# proC, Pyrroline-5-carboxylate reductase in Pseudomonas putida

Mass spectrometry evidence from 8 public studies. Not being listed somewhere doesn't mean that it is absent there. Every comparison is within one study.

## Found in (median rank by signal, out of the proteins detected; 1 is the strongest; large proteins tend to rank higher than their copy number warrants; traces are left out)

cultured cells  rank 360 of 2200 (8 studies, middle half 77 to 650)

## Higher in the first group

CRISPRi PP_0368+PP_0528+PP_0812 vs control strain — Pseudomonas putida KT2440 CRISPRi strains engineered for isoprenol production — 2.2-fold (n=3)
CRISPRi PP_0368+PP_0751+PP_0812+PP_0815 vs control strain — Pseudomonas putida KT2440 CRISPRi strains engineered for isoprenol production — 1.7-fold (n=3)
CRISPRi PP_0368+PP_0751+PP_4189 vs control strain — Pseudomonas putida KT2440 CRISPRi strains engineered for isoprenol production — 2.2-fold (n=3)
CRISPRi PP_0368+PP_0812+PP_0813+PP_0815 vs control strain — Pseudomonas putida KT2440 CRISPRi strains engineered for isoprenol production — 4.6-fold (n=3); this study has 12 more such comparisons
30 mM NaF vs no NaF in PP_3125 deletion — Pseudomonas putida KT2440 cells in early exponential growth — 2.3-fold (n=3)
0.2 mM NaF vs no NaF in crcB deletion — Pseudomonas putida KT2440 cells in early exponential growth — 2.3-fold (n=3)
50 uM PQQ vs DMSO, start-phase culture — Pseudomonas putida KT2440 cells — 1.5-fold (n=4)

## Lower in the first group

L-malate added to D-alanine vs D-alanine alone — engineered Pseudomonas putida KT2440 strain grown in M9 minimal medium — 4.5-fold (n=3)
CRISPRi PP_0751+PP_4191 vs control strain — Pseudomonas putida KT2440 CRISPRi strains engineered for isoprenol production — 3.2-fold (n=3)
acetate vs glucose as sole carbon source — rhamnolipid-producing Pseudomonas putida JAG1 (KT2440 derivative) cells grown in M9 mineral medium — 5.7-fold (n=5)